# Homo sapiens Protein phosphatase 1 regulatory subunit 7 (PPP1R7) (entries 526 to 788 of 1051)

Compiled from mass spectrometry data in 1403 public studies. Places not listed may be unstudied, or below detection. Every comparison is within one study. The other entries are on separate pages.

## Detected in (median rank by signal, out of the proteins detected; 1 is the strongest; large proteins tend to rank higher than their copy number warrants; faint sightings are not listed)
iPSC-derived cardiomyocytes [#1500 of 4600 (8 studies, middle half 1100 to 1700)]
SQ20B cells [#1200 of 3200 (1 study)]
H460 cells [#1800 of 6500 (1 study)]
HPB-ALL cells [#1200 of 3200 (1 study)]
PL45 cells [#1100 of 2500 (1 study)]
HBEC3-KT cells [#1500 of 4600 (1 study)]
K562 cells [#1700 of 6100 (21 studies, middle half 1400 to 2100)]
infected red blood cells (Plasmodium falciparum with Homo sapiens) [#950 of 1900 (1 study)]
interventricular septum [#1600 of 5400 (1 study)]
alveolar type 2 epithelial cells [#1100 of 2600 (1 study)]
U251 cells [#1800 of 6600 (2 studies, 1400 to 2200)]
cortical plate [#1100 of 2600 (1 study)]
DKFZ-BT40 cells [#1700 of 5600 (1 study)]
LM3 cells [#1600 of 5300 (1 study)]
induced pluripotent stem cells [#1900 of 7200 (19 studies, middle half 1600 to 2600)]
H1792 cells [#1200 of 2900 (1 study)]
epidermis [#1100 of 2300 (3 studies, 870 to 1200)]
pluripotent stem cell-derived neurons [#1400 of 4100 (1 study)]
iris [#1200 of 2800 (1 study)]
pancreatic β-like cell spheroids [#1100 of 2400 (1 study)]
colon organoids [#1300 of 3300 (3 studies, 880 to 1600)]
HEK293A cells [#1500 of 4400 (1 study)]
ovarian carcinoma [#1500 of 4400 (1 study)]
SUP-T1 cells [#1200 of 2700 (2 studies)]
colon cancer cells [#1800 of 6100 (1 study)]
Hep3B2.1-7 cells [#1800 of 6600 (1 study)]
SK-N-SH cells (Homo sapiens with Severe acute respiratory syndrome coronavirus 2) [#1500 of 4600 (1 study)]
gastric cancer cell lines [#1900 of 7500 (1 study)]
CaOV3 cells [#1600 of 5000 (1 study)]
Huh7 cells (Homo sapiens with MERS coronavirus) [#1900 of 6900 (1 study)]
SNU-C5 cells (Homo sapiens with Escherichia coli) [#2200 of 9100 (1 study)]
Huh7 cells (Homo sapiens with SARS coronavirus) [#1800 of 6500 (1 study)]
IMR-90 cells [#2000 of 7500 (1 study)]
KG-1a cells [#1700 of 6000 (1 study)]
thyroid [#990 of 1900 (2 studies, 740 to 1200)]
RS4;11 cells [#1700 of 5800 (1 study)]
skull bone marrow [#1500 of 4300 (1 study)]
hESC-derived organoids [#1900 of 7200 (1 study)]
skeletal muscle fibers [#1100 of 2300 (4 studies, 870 to 1300)]
Flp-In T-REx 293 cells [#2100 of 8300 (1 study)]
HSB-2 cells [#1300 of 3300 (1 study)]
A673 cells [#1800 of 5900 (2 studies, 1300 to 2200)]
neural stem cell spheroids [#1200 of 2600 (1 study)]
SNU-C5 cells [#2000 of 8000 (1 study)]
MOLT-16 cells [#1300 of 3400 (1 study)]
NCI-H929 cells [#2100 of 8500 (1 study)]
pancreatic stroma [#1000 of 2000 (1 study)]
CD4+ CAR-T cells [#1600 of 5100 (1 study)]
dermis [#1100 of 2500 (2 studies, 1000 to 1300)]
renal proximal tubular epithelial cells (Homo sapiens with BK polyomavirus) [#2000 of 7500 (1 study)]
giant cell tumor of bone cells [#1900 of 7000 (1 study)]
exocrine pancreas parenchyma [#1100 of 2500 (1 study)]
PANC-1 and stellate cell co-culture [#1100 of 2200 (1 study)]
myospheres [#1100 of 2500 (1 study)]
A549 cells (Homo sapiens with Influenza B virus) [#1700 of 5300 (1 study)]
tumor interstitial fluid [#1100 of 2200 (1 study)]
renal proximal tubular epithelial cells [#2000 of 7500 (1 study)]
thoracic aorta [#1900 of 6800 (1 study)]
UT-7 cells [#1800 of 5900 (1 study)]
MFM223 and MDA-MB-231 cells [#1900 of 6900 (1 study)]
LUHMES cells [#1600 of 4700 (2 studies, 1500 to 1700)]
Hs 766T cells [#1100 of 2400 (2 studies, 1100 to 1200)]
T47D cells [#1500 of 4300 (8 studies, middle half 1000 to 1700)]
HCT-15 cells [#1800 of 5900 (2 studies, 1400 to 2200)]
NCM460 cells [#850 of 1300 (1 study)]
NCI-H23 cells [#1700 of 5400 (2 studies, 1400 to 2000)]
Patu-T cells [#1200 of 2800 (1 study)]
umbilical cord blood [#1100 of 2200 (1 study)]
Calu-3 cells [#2000 of 7400 (2 studies, 1100 to 2900)]
A549 cells (Homo sapiens with Influenza A virus) [#1900 of 7100 (4 studies, 1600 to 3200)]
PLB-985 cells [#1800 of 5900 (1 study)]
KM12 cells [#1700 of 5500 (2 studies, 1300 to 2200)]
PL-21 cells [#1800 of 5700 (1 study)]
T-REx-293 cells [#2000 of 7100 (2 studies, 1600 to 2300)]
cytotrophoblast progenitor cells [#1300 of 2900 (1 study)]
DU145 cells [#1800 of 6200 (2 studies, 1800 to 1900)]
RCC4 cells [#1900 of 6300 (1 study)]
OCI-AML3 cells [#1500 of 4300 (3 studies, 1400 to 1900)]
left atrial appendage [#1100 of 2200 (1 study)]
HMEC-1 cells [#1400 of 3300 (1 study)]
hepatocytes [#1400 of 3500 (7 studies, 1100 to 2100)]
BE(2)-C cells [#1700 of 5400 (2 studies, 1600 to 1900)]
QBI-293 cells [#2000 of 7000 (1 study)]
carotid atherosclerotic plaque [#1300 of 3000 (2 studies, 1100 to 1500)]
DLD-1 cells [#1600 of 4600 (7 studies, 680 to 2400)]
visceral adipose tissue [#1100 of 2300 (3 studies, 890 to 1600)]
sputum [#1200 of 2600 (1 study)]
iPSC-derived astrocytes [#2000 of 6800 (4 studies, 1100 to 2500)]
NCI-H1568 cells [#2000 of 7200 (1 study)]
PSN1 cells [#2200 of 8900 (1 study)]
Ishikawa cells [#1700 of 5400 (2 studies, 1200 to 2300)]
ALL-SIL cells [#1400 of 3300 (1 study)]
fibroblastic foci [#1200 of 2700 (1 study)]
CFPAC-1 cells [#1100 of 2200 (2 studies)]
A431/CCKBR cells [#1400 of 3500 (1 study)]
HGEK-16 gingival keratinocytes (Homo sapiens with Aggregatibacter aphrophilus with Aggregatibacter actinomycetemcomitans) [#1400 of 3300 (1 study)]
iPS cells [#1500 of 3800 (4 studies, 1200 to 2000)]
EA.hy926 cells [#2100 of 7900 (2 studies, 2100 to 2200)]
oral squamous cell carcinoma [#1600 of 4600 (1 study)]
HFF-1 cells (Homo sapiens with Monkeypox virus) [#1300 of 3000 (1 study)]
heart [#1400 of 3500 (4 studies, 390 to 1700)]
UMRC-2 cells [#1200 of 2400 (1 study)]
OKF6/TERT1 cells [#1600 of 4100 (1 study)]
PEER cells [#1400 of 3400 (1 study)]
A-498 cells [#1800 of 5300 (2 studies, 1500 to 2000)]
OV81.2 cells [#2100 of 7200 (1 study)]
iPSC-derived cardiomyocyte differentiation culture [#1600 of 4400 (1 study)]
HFE cells [#990 of 1700 (1 study)]
CHLA-266 cells [#1300 of 2700 (1 study)]
P12-ICHIKAWA cells [#1400 of 3300 (1 study)]
92-1 cells [#1300 of 2900 (1 study)]
cardiac microtissue [#1400 of 3300 (1 study)]
esophageal epithelium [#1200 of 2500 (1 study)]
iPSC-derived cardioids [#1600 of 4600 (1 study)]
glomerulus [#1000 of 1800 (4 studies, 790 to 1200)]
thrombus [#1000 of 1800 (2 studies, 590 to 1500)]
epithelial cells [#1300 of 2900 (1 study)]
UPMM2 cells [#1300 of 3000 (1 study)]
A375 cells [#1900 of 6000 (13 studies, middle half 1500 to 2100)]
frontal lobe [#1300 of 3000 (1 study)]
NUGC cells [#1200 of 2200 (1 study)]
UPMD2 cells [#1400 of 3200 (1 study)]
NCI-H2030 cells [#1900 of 5600 (2 studies, 1700 to 2000)]
bone marrow stromal stem cells [#1500 of 3700 (1 study)]
ventricular zone [#1300 of 2600 (1 study)]
Caki-1 cells [#1300 of 2800 (2 studies, 1000 to 1600)]
EBC-1 cells [#1800 of 5000 (2 studies, 1200 to 2300)]
adipose-derived stem cells [#1400 of 3100 (1 study)]
aortic valve [#1500 of 3800 (1 study)]
A549 cells [#2000 of 6400 (25 studies, middle half 1600 to 2300)]
head and neck squamous cell carcinoma tumor [#2400 of 9200 (1 study)]
THP-1 cells (Homo sapiens with Semliki Forest virus) [#1700 of 4900 (1 study)]
SEM cells [#2200 of 8100 (1 study)]
HGEK-16 gingival keratinocytes (Homo sapiens with Aggregatibacter actinomycetemcomitans) [#1400 of 3300 (1 study)]
ERα-CALUX cells [#1700 of 4700 (1 study)]
A431 cells [#2000 of 6200 (4 studies, 1300 to 3000)]
SUM159PT cells [#1900 of 5600 (5 studies, 1200 to 2100)]
WPMY-1 cells [#1400 of 3100 (1 study)]
lymph node perfusate [#970 of 1500 (1 study)]
THP-1 cells (Homo sapiens with Mycobacterium marinum) [#1400 of 3100 (1 study)]
surgical drain fluid [#1000 of 1700 (1 study)]
RD cells (Homo sapiens with Enterovirus A71) [#1300 of 2600 (1 study)]
MUTZ-3 cells [#1600 of 4200 (1 study)]
endometrium [#1600 of 4000 (1 study)]
podocytes [#1300 of 2700 (2 studies)]
MRC-5 cells (Homo sapiens with Simian adenovirus Y25 with Severe acute respiratory syndrome coronavirus 2) [#2000 of 5900 (1 study)]
placenta [#1100 of 2000 (2 studies, 900 to 1400)]
occipital artery [#1700 of 4200 (1 study)]
2102Ep cells [#1400 of 3200 (1 study)]
MO3.13 cells [#1100 of 2000 (3 studies, 850 to 1300)]
Caco-2 cells (Homo sapiens with Severe acute respiratory syndrome coronavirus 2) [#1800 of 5100 (4 studies, 1500 to 2400)]
A549-hACE2 cells [#2100 of 6700 (1 study)]
HaCaT cells (Homo sapiens with Human alphaherpesvirus 1) [#2000 of 5800 (1 study)]
iPSC-derived endothelial cells [#2100 of 6700 (1 study)]
HSC-6 cells [#1500 of 3200 (1 study)]
osteosarcoma cells [#2200 of 7100 (1 study)]
NCI-H292 cells [#1200 of 2000 (1 study)]
amnion [#1200 of 2100 (1 study)]
bile [#1200 of 2000 (2 studies)]
MKN cells [#1200 of 2200 (1 study)]
A549-hACE2 cells (Homo sapiens with Severe acute respiratory syndrome coronavirus 2) [#2200 of 6700 (1 study)]
temporal artery [#1700 of 4200 (1 study)]
MelJuSo cells [#1900 of 5000 (2 studies, 1700 to 2000)]
THP-1 macrophages (Homo sapiens with Vaccinia virus) [#2300 of 7200 (1 study)]
myocardium [#1400 of 2800 (1 study)]
IGROV1 cells [#1900 of 5200 (1 study)]
skin tumor [#2100 of 6500 (1 study)]
craniopharyngioma [#1600 of 3600 (1 study)]
MDA-MB-231 cells [#1900 of 4900 (31 studies, middle half 1400 to 2200)]
HLE-B3 cells [#1800 of 4600 (1 study)]
Expi293F cells [#1600 of 3400 (1 study)]
SCaBER cells [#2000 of 5400 (1 study)]
OVSAHO cells [#1900 of 5000 (1 study)]
H292 cells [#1100 of 1700 (1 study)]
embryonic stem cells [#2300 of 7200 (5 studies, 1300 to 3100)]
nasal mucosa [#1700 of 4000 (1 study)]
intermediate monocytes [#1700 of 4100 (1 study)]
RT-112 cells [#1400 of 2600 (2 studies, 1200 to 1500)]
SK-N-SH cells (Homo sapiens with Japanese encephalitis virus) [#1500 of 3200 (1 study)]
Capan-2 cells [#1300 of 2400 (3 studies, 1300 to 1400)]
Huh7 xenograft tumor (Homo sapiens with Mus musculus) [#1800 of 4400 (1 study)]
A549 cells (Homo sapiens with Human adenovirus C serotype 5) [#2000 of 5600 (1 study)]
ACHN cells [#1600 of 3400 (1 study)]
RPTEC/TERT1 cells [#1600 of 3300 (2 studies, 1300 to 1800)]
ES-2 cells [#1900 of 4800 (1 study)]
acute myeloid leukemia cells [#1800 of 4300 (1 study)]
bronchial epithelial cells [#1900 of 4600 (2 studies, 1500 to 2200)]
urine [#1300 of 2300 (1 study)]
HGEK-16 gingival keratinocytes (Homo sapiens with Aggregatibacter aphrophilus) [#1600 of 3300 (1 study)]
pancreatic cancer cells [#2200 of 6300 (3 studies, 1900 to 2300)]
NCI-H1975 cells [#2100 of 5500 (2 studies, 1700 to 2400)]
air-liquid interface bronchial epithelial cultures (Homo sapiens with Rhinovirus C) [#1200 of 1900 (1 study)]
SK-N-SH cells (Homo sapiens with West Nile virus) [#1600 of 3200 (1 study)]
Huh7 cells (Homo sapiens with Poliovirus) [#1200 of 1800 (1 study)]
bronchoalveolar lavage fluid [#1300 of 2000 (3 studies, 780 to 1600)]
iPSC-derived cardiac cells [#2300 of 6800 (1 study)]
amniotic fluid [#1200 of 1800 (1 study)]
astrocytes (Homo sapiens with Severe acute respiratory syndrome coronavirus 2) [#2100 of 5600 (1 study)]
metastatic pancreatic ductal adenocarcinoma tumor [#2400 of 7000 (1 study)]
urothelial tumor cells [#1700 of 3700 (1 study)]
HK-2 cells [#1900 of 4600 (2 studies, 670 to 3200)]
GSC456 glioblastoma stem cells [#2400 of 7000 (1 study)]
SW480 and SW620 cells [#1700 of 3700 (1 study)]
WM239A cells [#2400 of 7200 (1 study)]
UPMM3 cells [#1600 of 3200 (1 study)]
H9 embryonic stem cells [#1900 of 4600 (1 study)]
HGEK-16 gingival keratinocytes [#1600 of 3100 (1 study)]
PC-3 cells [#2300 of 6400 (9 studies, middle half 1800 to 2700)]
hepatocyte spheroids [#1600 of 3200 (3 studies, 1500 to 1800)]
ME-1 cells [#2200 of 5800 (1 study)]
BT12 cells [#1400 of 2400 (1 study)]
U1 cells (Homo sapiens with Human immunodeficiency virus 1) [#2300 of 6400 (1 study)]
SCC13 cells [#1900 of 4400 (1 study)]
NIH:OVCAR-3 cells [#2100 of 4900 (1 study)]
Huh7 cells (Homo sapiens with Zika virus) [#1300 of 1800 (1 study)]
intestine [#1500 of 2600 (1 study)]
intrahepatic cholangiocarcinoma cell lines [#1500 of 2700 (1 study)]
HPDE cells [#1500 of 2500 (1 study)]
patient-derived glioblastoma cells [#1900 of 4100 (1 study)]
JSQ-3 cells [#1700 of 3300 (1 study)]
vertebra bone marrow [#2200 of 5400 (1 study)]
prostate cancer cells [#2700 of 8400 (2 studies, 1800 to 3600)]
OVCAR-8 cells [#2400 of 6300 (2 studies, 2000 to 2700)]
LN-229 cells [#1600 of 2900 (1 study)]
astrocytes (Homo sapiens with Human immunodeficiency virus 1 with Severe acute respiratory syndrome coronavirus 2) [#2200 of 5600 (1 study)]
HPAC cells [#1500 of 2400 (3 studies, 1400 to 2800)]
DKFZ-BT66 cells [#2300 of 5700 (1 study)]
fibroblasts (Homo sapiens with Human betaherpesvirus 5) [#2500 of 6900 (1 study)]
JJN-3 cells [#2800 of 8400 (1 study)]
imBMEP-A cells [#1800 of 3500 (1 study)]
small airway [#1600 of 2600 (1 study)]
MDA-MB-231-LM2 cells [#2300 of 5600 (1 study)]
HMC3 cells [#2800 of 8100 (2 studies, 1500 to 4100)]
SK-N-SH cells [#1800 of 3300 (1 study)]
PC-3 and PC-3M cells [#1600 of 2600 (1 study)]
embryoid bodies [#2600 of 7200 (1 study)]
hepatic stellate cells [#2500 of 6400 (1 study)]
A549-ACE2 cells [#2300 of 5700 (3 studies, 1400 to 3000)]
A549-ACE2 cells (Homo sapiens with Severe acute respiratory syndrome-related coronavirus) [#2300 of 5700 (1 study)]
KYSE-270 cells [#2800 of 8300 (1 study)]
A375R cells [#2400 of 5600 (1 study)]
143B cells [#2100 of 4500 (1 study)]
SK-MEL-2 cells [#2600 of 6600 (1 study)]
nasal epithelium ALI culture (Homo sapiens with Severe acute respiratory syndrome coronavirus 2) [#2100 of 4300 (1 study)]
Caco-2 cells [#2300 of 5200 (5 studies, 1800 to 2600)]
A549 cells (Homo sapiens with Simian adenovirus Y25 with Severe acute respiratory syndrome coronavirus 2) [#2600 of 6400 (1 study)]
BxPC-3 cells [#1900 of 3400 (2 studies)]
triple-negative breast cancer cells [#1500 of 2300 (1 study)]
NCI-H660 cells [#3100 of 9500 (1 study)]
SK-BR-3 cells [#2400 of 5600 (3 studies, 1800 to 2800)]
hTERT-BJ-5ta fibroblasts [#1600 of 2300 (1 study)]
nasal epithelium ALI culture [#2200 of 4300 (1 study)]
A549-ACE2 cells (Homo sapiens with Severe acute respiratory syndrome coronavirus 2) [#2500 of 5700 (3 studies, 1400 to 3000)]
SUIT-2 cells [#1700 of 2500 (1 study)]
QH cells [#2000 of 3500 (1 study)]
NCI-H1650 cells [#2000 of 3300 (1 study)]
ChiPS4 cells [#2100 of 3900 (1 study)]
451Lu cells [#2100 of 4000 (1 study)]
A549 cells (Homo sapiens with Severe acute respiratory syndrome coronavirus 2) [#2200 of 4100 (4 studies, 1700 to 3000)]
B cells [#2400 of 4900 (2 studies, 730 to 4000)]
trophectoderm-like cells [#3200 of 8600 (1 study)]
differentiated neurons [#1900 of 3200 (1 study)]
uterine fluid [#1700 of 2400 (1 study)]